== Gzmg – Granzyme G, Mus musculus ==

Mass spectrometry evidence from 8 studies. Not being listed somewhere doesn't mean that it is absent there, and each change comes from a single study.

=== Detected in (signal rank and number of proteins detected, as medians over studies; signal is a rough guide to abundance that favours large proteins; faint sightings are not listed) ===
Th2 cells — no. 3400 of 7100 (1 study)
cytotoxic T cells — no. 3800 of 6800 (2 studies, 3500 to 4100)

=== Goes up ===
primary CD4+ T cells from mice transduced with an empty vector; CD3/CD28 activation for 48 h vs non-stimulated, empty vector: quantified only in Control 48 h (n=4)
mouse CD8 T cells activated and expanded in culture for 8 days; Dot1l knockout vs wild type: quantified only in Dot1l KO (n=4)
mouse CD8 T cells activated and expanded in culture for 8 days; SGC-0946 vs DMSO: quantified only in SGC-0946 (n=4)
in vitro activated cytotoxic T lymphocytes from mouse, maintained in IL-2; Usp30 knockout vs wild type, IL-2 maintained: 2.9× (n=4)
in vitro activated cytotoxic T lymphocytes from mouse, maintained in IL-2; Usp30 knockout vs wild type, both restimulated with anti-CD3 for 4.5 h: 3.9× (n=4)
in vitro activated cytotoxic T lymphocytes from mouse, maintained in IL-2; Usp30 knockout vs wild type, both restimulated with anti-CD3 for 4.5 h plus cycloheximide: 3.3× (n=4)
murine T cells; hypoxia vs normoxia, wild type: 2.4× (n=4)

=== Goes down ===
CD8+ T cells from mouse spleen expanded ex vivo; CpG ODN 1668 vs vehicle control: 4.9× (n=5)
anti-CD3-activated CD8 T cells from spleens of OT-I/Cas9 mice, expanded in culture; Tmed10 knockout vs non-targeting control sgRNA: 2× (n=6)
murine T cells; IRE1 knockout vs wild type: 3.5× (n=3)